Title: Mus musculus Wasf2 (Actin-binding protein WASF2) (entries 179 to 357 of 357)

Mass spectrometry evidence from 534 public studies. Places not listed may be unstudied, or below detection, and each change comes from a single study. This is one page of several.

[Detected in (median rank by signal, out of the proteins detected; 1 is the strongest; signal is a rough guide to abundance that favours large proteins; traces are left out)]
- inhibitory forebrain neurons [#1800 of 3800 (1 study)]
- muscle [#1800 of 3500 (1 study)]
- pancreatic ductal adenocarcinoma xenograft (Homo sapiens with Mus musculus) [#1600 of 2800 (1 study)]
- aortic root [#1500 of 2400 (1 study)]
- hematopoietic progenitor cells [#2500 of 6600 (1 study)]
- heart [#2100 of 4700 (17 studies, middle half 1800 to 2800)]
- Th2 cells [#2600 of 7200 (2 studies, 2100 to 3100)]
- jejunum [#2300 of 5400 (3 studies, 1100 to 3600)]
- T-cell blasts [#2000 of 4100 (1 study)]
- cecum [#2000 of 4200 (1 study)]
- heart left ventricle [#2200 of 5000 (3 studies, 2200 to 2300)]
- hepatocytes [#2600 of 6600 (3 studies, 880 to 3000)]
- pluripotent stem cells [#2700 of 7000 (1 study)]
- tendon [#1900 of 3600 (1 study)]
- diaphragm [#2500 of 6100 (1 study)]
- testis [#2800 of 7200 (5 studies, 1900 to 4100)]
- pancreatic islets [#2800 of 7200 (4 studies, 1600 to 3400)]
- intestinal organoids [#2400 of 5300 (2 studies, 2000 to 2800)]
- liver [#2400 of 5400 (60 studies, middle half 2000 to 2700)]
- 3T3-L1 adipocytes [#1800 of 3000 (1 study)]
- right atrium [#2500 of 5500 (2 studies, 2400 to 2600)]
- calvarial osteoblasts [#2400 of 4800 (1 study)]
- B16 cells [#2600 of 5600 (1 study)]
- KPK cells [#2100 of 3700 (1 study)]
- cardiac outflow tract [#2700 of 6200 (1 study)]
- embryo head [#3000 of 7400 (1 study)]
- somites [#3000 of 7500 (1 study)]
- Hoxb8-FL cells [#1800 of 2600 (1 study)]
- KP-1 cells [#2100 of 3600 (1 study)]
- C2C12 myotubes [#2100 of 3800 (3 studies, 1500 to 3300)]
- forepaw [#2100 of 3500 (1 study)]
- posterior presomitic mesoderm [#3000 of 7400 (1 study)]
- granulosa cells [#2000 of 3200 (1 study)]
- soleus muscle [#2100 of 3600 (2 studies, 1200 to 3100)]
- back skin [#2200 of 3600 (1 study)]
- anterior presomitic mesoderm [#3100 of 7500 (1 study)]
- AML12 cells [#2300 of 4100 (3 studies, 1900 to 2500)]
- left atrium [#2600 of 5300 (2 studies, 2500 to 2700)]
- E0771 cells [#2800 of 6000 (1 study)]
- cerebrospinal fluid [#1900 of 2800 (1 study)]
- cardiomyocytes [#2700 of 5500 (1 study)]
- left ventricle [#2500 of 4900 (4 studies, 930 to 2800)]
- embryonic stem cells [#2600 of 5100 (20 studies, middle half 2000 to 3000)]
- embryo [#2700 of 5400 (2 studies, 2400 to 3000)]
- gastruloids [#2700 of 5000 (1 study)]
- prostate [#2100 of 3100 (2 studies, 2000 to 2200)]
- pancreatic cancer organoids [#2700 of 5100 (1 study)]
- lens [#2100 of 3200 (1 study)]
- right ventricle [#2700 of 4900 (3 studies, 2300 to 3100)]
- small cell lung cancer cells [#2900 of 5700 (1 study)]
- nucleus pulposus [#2500 of 4300 (1 study)]
- kidney tubules [#3000 of 6100 (2 studies, 2900 to 3100)]
- cerebral cortex [#3200 of 6700 (4 studies, 2400 to 4800)]
- reprogrammed hepatocytes [#2400 of 3800 (1 study)]
- oocytes [#2400 of 3700 (3 studies, 1900 to 2400)]
- striatum [#3300 of 6700 (4 studies, 1300 to 3900)]
- NCU10K cells [#2400 of 3600 (1 study)]
- head [#3100 of 5800 (1 study)]
- neural stem cells [#3300 of 6500 (2 studies, 2500 to 4100)]
- dentate gyrus [#2800 of 4700 (1 study)]
- cortical neurons [#3200 of 6200 (2 studies, 3100 to 3400)]
- sperm [#2700 of 4200 (1 study)]
- spinal cord stem cell cultures [#2900 of 4900 (1 study)]
- GT1-7 cells [#2500 of 3700 (1 study)]
- Ba/F3 cells [#3100 of 5300 (2 studies, 2800 to 3300)]
- Neuro-2a cells [#3700 of 7200 (2 studies, 3200 to 4100)]
- prefrontal cortex [#3400 of 6200 (3 studies, 3200 to 4000)]
- LM3 cells [#3300 of 5800 (1 study)]
- preMegE bone marrow progenitors [#2900 of 4200 (1 study)]
- bone marrow inflammatory monocytes [#3600 of 6700 (1 study)]
- brain [#3700 of 6700 (19 studies, middle half 3100 to 4100)]
- preCFU-E bone marrow progenitors [#3000 of 4400 (1 study)]
- neocortex [#3300 of 5100 (1 study)]
- astrocytes [#3900 of 6800 (2 studies, 3300 to 4400)]
- NSC-34 cells [#3700 of 6300 (1 study)]
- hippocampus [#3400 of 5400 (14 studies, middle half 2700 to 3700)]
- cortex [#4000 of 6700 (1 study)]
- thalamus [#4800 of 8800 (1 study)]
- hypothalamus [#4400 of 7100 (2 studies, 4300 to 4600)]
- hippocampal graft (Homo sapiens with Mus musculus) [#4600 of 7600 (1 study)]
- cerebellum [#4400 of 6900 (3 studies, 2800 to 4500)]
- MIN6 cells [#5100 of 8300 (1 study)]
- retina [#5100 of 7700 (1 study)]
- mammary xenograft tumor (Homo sapiens with Mus musculus) [#5800 of 8300 (1 study)]

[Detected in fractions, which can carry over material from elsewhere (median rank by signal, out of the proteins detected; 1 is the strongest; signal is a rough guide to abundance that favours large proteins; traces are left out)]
- brain microvessels, microvascular fragments [#460 of 9100 (1 study)]
- T-cell blasts, T-cell immunological synaptosomes [#290 of 3300 (1 study)]
- embryonic fibroblasts, chromatin gradient fraction 4 [#250 of 1900 (1 study)]
- embryonic fibroblasts, chromatin gradient fraction 3 [#200 of 990 (1 study)]
- cytotoxic T cells, extracellular vesicles [#260 of 1500 (1 study)]
- bone marrow neutrophils, neutrophil extracellular traps [#560 of 4600 (1 study)]
- bone marrow, cytoplasm [#950 of 7300 (1 study)]
- T-cell blasts, exosomes [#650 of 3100 (1 study)]
- bone marrow neutrophils, neutrophil extracellular traps (Mus musculus with SFTS virus) [#760 of 4200 (1 study)]
- iKras PDAC cells, OOPS organic phase [#610 of 2600 (1 study)]
- MH-S cells, extracellular vesicles [#840 of 4300 (1 study)]
- dermal microvascular endothelial cells, extracellular vesicles [#770 of 3300 (1 study)]
- gonadal white adipocytes, culture medium [#1100 of 6900 (1 study)]
- bone marrow, membranes [#1500 of 8500 (1 study)]
- C2C12 cells, cytoplasm [#1300 of 6900 (1 study)]
- lung, nuclear extract [#1500 of 7400 (1 study)]
- E0771 LM2 cells, plasma membrane [#990 of 3300 (1 study)]
- brain endothelial cells, extracellular vesicles [#1200 of 4900 (1 study)]

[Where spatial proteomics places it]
- plasma membrane [liver, E14TG2a cells]

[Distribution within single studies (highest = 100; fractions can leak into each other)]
- glomerular endothelial cells 100, mesangial cells 59, podocytes 31
- kidney 100, liver 62, brain 36
- thymus 100, spleen 78, lung 39
- microglia 100, cultured microglia 58, BV-2 cells 7
- kidney 100, liver 79, brain 52
- lung 100, large intestine 94, subcutaneous white adipose tissue 94, liver 85, down to skeletal muscle 28
- sciatic nerve 100, paw skin 72, dorsal root ganglion 66, dorsal spinal cord 29
- fractions of 4T1 cells: small extracellular vesicles 100, large extracellular vesicles 37, 2800 g pellet 36, motile vesicles 26, down to blebbisomes 22

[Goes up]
- rapamycin vs no rapamycin, both with anti-IgM + anti-CD40 + IL-4 [primary B cells from mouse lymph nodes, activated in culture]: 2× (n=3)
- lysolecithin lesion at 7 dpi vs no injection [corpus callosum of mice]: 1.9× (n=4)
- lysolecithin lesion at 14 dpi vs no injection [corpus callosum of mice]: 2.3× (n=5)
- Beng50 vs untreated, wild-type cells [cultured mouse cells with wild-type ZNG1]: 2× (n=4)
- 4 weeks high-fat diet then 4 weeks chow vs 8 weeks regular chow [epididymal visceral white adipose tissue of mice]: 2× (n=5)
- heterozygous Chchd10 mutant knock-in vs wild type [heart tissue of mice]: 1.5× (n=4)
- day 4 neutrophils vs day 0 progenitors, control cells [neutrophils differentiated from mouse Hoxb8 cells for 4 days vs mouse Hoxb8 cell-derived progenitors, before differentiation]: 1.6× (n=3)
- postnatal day 30 vs postnatal day 1, wild type [whole lenses of postnatal day 30 C57BL/6J mice vs whole lenses of postnatal day 1 C57BL/6J mice]: 1.4× (n=3)
- hepatocyte Tsc1 knockout with RagA GTP vs wild type [livers of adult female mice after 24 h fasting]: 1.5× (n=4)
- Maea conditional knockout vs wild type [sorted blood reticulocytes of mice]: 1.3× (n=3)
- Ube2h conditional knockout (Vav1-Cre) vs wild type [sorted blood reticulocytes of mice]: 1.4× (n=3)
- Maea conditional knockout (Vav1-Cre) vs wild type [sorted blood reticulocytes of mice]: 1.5× (n=2)
- Pkp2 conditional knockout vs control [right ventricle of mice]: 1.5× (n=5)
- 4 weeks vs 1 week of age [spleen of C57BL/6J mice]: 1.8× (n=10)

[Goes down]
- LPS + IL-4 stimulation vs naive [primary B cells from mouse lymph nodes, activated in culture]: 2.2× (n=3)
- activated vs naive [primary B cells from mouse lymph nodes]: 1.7× (n=3)
- LPS and IL-4 (24 h) vs naive [CD19+ B cells sorted from lymph nodes of adult C57BL/6 mice]: 1.7× (n=3)
- anti-CD40 + IL-4 (40 h) vs naive [B cells purified from lymph nodes of adult C57BL/6 mice]: 2.7× (n=3)
- anti-IgM (40 h) vs naive [B cells purified from lymph nodes of adult C57BL/6 mice]: 1.6× (n=3)
- anti-IgM + anti-CD40 (40 h) vs naive [B cells purified from lymph nodes of adult C57BL/6 mice]: 2.1× (n=3)
- anti-IgM + anti-CD40 + IL-4 (40 h) vs naive [B cells purified from lymph nodes of adult C57BL/6 mice]: 2.8× (n=3)
- anti-IgM + IL-4 (40 h) vs naive [B cells purified from lymph nodes of adult C57BL/6 mice]: 3.1× (n=3)
- leukemia with homozygous mutant IL7R vs control pro/pre-B cells [sorted CD45-intermediate B220-intermediate IgM-negative pro- and pre-B cell precursors from bone marrow of mice]: 1.7× (n=3)
- CD3/CD28 activation for 24 h vs non-stimulated, empty vector [primary CD4+ T cells from mice transduced with an empty vector]: 1.8× (n=4)
- CD3/CD28 activation for 48 h vs non-stimulated, empty vector [primary CD4+ T cells from mice transduced with an empty vector]: 3.1× (n=4)
- CD3/CD28 stimulation for 48 h vs not stimulated, Foxk1 knockout [CD8+ T cells from wild-type mice]: 1.6× (n=4)
- wild-type C. rodentium-attached cells (6 dpi) vs uninfected [EpCAM+ colonic epithelial cells sorted from distal colon of C57BL/6 mice]: 1.8× (n=3)
- CRM12 C. rodentium-attached cells (6 dpi) vs uninfected [EpCAM+ colonic epithelial cells sorted from distal colon of C57BL/6 mice]: 1.7× (n=3)
- 72 h of epiblast-like cell induction vs untreated [mouse embryonic stem cells (E14TG2a) differentiated towards epiblast-like cells]: 1.6× (n=4)
- 96 h vs 0 h [mouse embryonic stem cell-derived gastruloids]: 1.6× (n=3)
- DEN-induced tumor vs saline-treated liver [mitochondria isolated from liver of adult C3H/HeJ mice]: 1.9× (n=8)
- alectinib vs DMSO [mouse lung tumor-derived cells expressing Eml4-Alk variant 1]: 3.3× (n=4)
- lorlatinib vs DMSO [mouse lung tumor-derived cells expressing Eml4-Alk variant 1]: 2.1× (n=4)
- osmotic stress (sucrose 450 mosm/L, 24 h) vs control medium, both Bpgm knockdown [mouse embryonic fibroblast (MEF) cells]: 2× (n=5)
- APP NL-G-F knock-in vs wild type, 12 months old [CD11b-positive microglia isolated from cerebrum of mice]: 1.5× (n=3)
- 8F mini-oocytes (day 21) vs in vivo fully grown oocytes [oocyte-like cells (mini-oocytes) induced in culture from mouse embryonic stem cells vs fully grown oocytes collected from ovaries of mice]: 2× (n=3)
- 24 h activation with anti-CD3/CD28 vs resting, young mice [naive CD4+ T cells purified from spleens of mice]: 1.6× (n=3)
- valinomycin vs vehicle [mouse NIH-3T3 fibroblasts]: 1.8× (n=3)
- valinomycin with oleic acid vs valinomycin alone [mouse NIH-3T3 fibroblasts]: quantified only in Valinomycin (n=3)
- 24 h 2D culture of primary hepatocytes vs whole liver [primary hepatocytes isolated from liver of adult male C57BL/6NTac mice and 2D-cultured vs liver of adult male C57BL/6NTac mice]: 2.1× (n=8)
- zygotene vs leptotene spermatocytes [sorted male germ cells from mouse testis]: 2.1× (n=3)

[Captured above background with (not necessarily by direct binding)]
- FZD4-BioID pull-down vs GFP-BioID pull-down [streptavidin pull-downs of V5-FZD4-BioID from mouse bEnd.3 brain endothelial cells vs streptavidin pull-downs of GFP-BioID from mouse bEnd.3 brain endothelial cells]: 2.7× (n=2)
- IRSp53-GFP pull-down vs GFP alone, both untreated [anti-GFP pull-downs from mouse CAD cells]: 38× (n=5)
- APEX2-CDK3 proximity labeling vs control AAV [biotin-phenol proximity-labeled streptavidin pull-downs from AAV-infected primary mouse cortical neurons]: 3.4× (n=3)

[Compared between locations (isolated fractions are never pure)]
- MoVes vs small EVs [extracellular vesicles from mouse 4T1 breast cancer cells]: 3.4× lower (n=3)
- MoVes vs large EVs [extracellular vesicles from mouse 4T1 breast cancer cells]: 1.6× lower (n=3)
- brain capillary fraction vs whole brain lysate [Mus musculus]: 4.4× higher (n=4)
- isolated brain endothelial cells vs full brain tissue [Mus musculus]: 5.8× higher (n=4)
- GFP-positive interneurons vs GFP-negative cells, both from sham mice [Mus musculus]: 9.4× lower (n=6)
- dorsal spinal cord vs dorsal root ganglia [Mus musculus]: 2.3× lower (n=6)
- kidney vs brain [Mus musculus]: 2.8× higher (n=2)
- kidney vs brain [Mus musculus]: 1.9× higher (n=2)
- liver vs brain [Mus musculus]: 1.7× higher (n=2)
- liver vs brain [Mus musculus]: 1.5× higher (n=2)
- lung vs liver, ZT7 [Mus musculus nuclear extract]: 2.6× higher (n=3)
- lung vs liver, ZT10 [Mus musculus nuclear extract]: 3.4× higher (n=3)
- mesangial cells vs endothelial cells [Mus musculus]: 1.7× lower (n=5)
- podocytes vs endothelial cells [Mus musculus]: 3.3× lower (n=5)
- TIS vs parental cell lysate [Mus musculus T-cell blasts]: 31× higher (n=3)
- exosomes vs parental cell lysate [Mus musculus T-cell blasts]: 13× higher (n=3)
- TIS vs parental cell lysate [Mus musculus T-cell blasts]: 20× higher (n=3)
- exosomes vs parental cell lysate [Mus musculus T-cell blasts]: 11× higher (n=3)

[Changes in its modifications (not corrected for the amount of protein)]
- S215 phosphorylation (Q8BH43): HBSS starvation (1 h) vs fed DMEM, in ULK1-re-expressing cells [ULK1/ULK2 double knockout mouse embryonic fibroblasts]: 1.7× lower (n=5)
- S296 phosphorylation (Q8BH43): JAK2 V617F vs wild-type JAK2, both untreated [mouse Ba/F3 pro-B cells expressing JAK2]: 2.3× higher (n=4)
- S307 phosphorylation (Q8BH43): insulin (100 nM, 10 min) vs no insulin, in control cells [mouse 3T3-L1 adipocytes differentiated in culture]: 7.3× higher (n=6)
- S307 phosphorylation (Q8BH43): insulin (100 nM, 10 min) vs no insulin, in TNF-treated cells [mouse 3T3-L1 adipocytes differentiated in culture]: 2.5× higher (n=4)
- S307 phosphorylation (Q8BH43): JAK2 V617F vs wild-type JAK2, both untreated [mouse Ba/F3 pro-B cells expressing JAK2]: 3.2× higher (n=4)
- Y155 phosphotyrosine (Q8BH43): Fgfr2 lacking exon 18 vs full-length Fgfr2 [mouse NMuMG mammary epithelial cells stably expressing the indicated construct]: 3.1× higher (n=3)